== Exocyst complex component SEC15B (SEC15B) in Arabidopsis thaliana ==

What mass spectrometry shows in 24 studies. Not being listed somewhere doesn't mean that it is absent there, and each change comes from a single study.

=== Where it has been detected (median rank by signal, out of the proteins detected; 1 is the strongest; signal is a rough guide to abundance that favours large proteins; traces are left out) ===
* root — #2100 of 6600 (5 studies, 940 to 2700)
* leaf epidermis — #1800 of 3700 (1 study)
* cultured cells — #2200 of 5100 (2 studies, 1800 to 2600)
* leaf epidermis (Arabidopsis thaliana with Fusarium graminearum) — #1900 of 3600 (1 study)
* seed — #2900 of 7800 (1 study)
* shoot — #2800 of 6000 (3 studies, 2500 to 3200)
* seedling — #3000 of 5800 (7 studies, 610 to 4400)
* cell suspension culture — #2800 of 4800 (1 study)
* leaf — #2900 of 4300 (1 study)
* whole plant — #3700 of 6500 (3 studies, 2500 to 5400)

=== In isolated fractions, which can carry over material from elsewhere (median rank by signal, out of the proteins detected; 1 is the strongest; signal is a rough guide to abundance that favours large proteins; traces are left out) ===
* cultured cells, clathrin-coated vesicles — #370 of 3400 (1 study)
* seed, polysomes — #1100 of 6400 (1 study)
* seed, monosomes — #1800 of 6300 (1 study)

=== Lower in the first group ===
* seeds of Arabidopsis thaliana accession Cvi-0 | imbibed (48 h) vs after-ripened seeds, monosomal fraction | 2.7× (n=3)
* whole seedlings of Arabidopsis thaliana Col-0 grown 3 days in the dark | 72 h white light vs 0 h (etiolated) | 2.4× (n=3)
* Arabidopsis thaliana plants | nitrogen starvation vs control with nitrogen, in atg5 knockout | 2× (n=4)
* Arabidopsis thaliana plants | nitrogen starvation vs control with nitrogen, in atg7 knockout | 1.8× (n=4)
* Arabidopsis thaliana plants | nitrogen starvation vs control with nitrogen, in atg8 nine-gene mutant | 2× (n=4)

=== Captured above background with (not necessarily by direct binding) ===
* anti-GFP pull-downs from leaves of adult Arabidopsis thaliana plants inoculated with Pseudomonas syringae pv. tomato DC3000 hrcC- | YFP-RH3 pull-down vs untransformed control, Pst DC3000 hrcC- inoculated | quantified only in RH3 hrcC- (n=3)
* anti-GFP pull-downs from leaves of adult Arabidopsis thaliana plants inoculated with Pseudomonas syringae pv. tomato DC3000 (HopZ1a) | YFP-RH3 pull-down vs untransformed control, Pst DC3000 (HopZ1a) inoculated | quantified only in RH3 HopZ1a (n=3)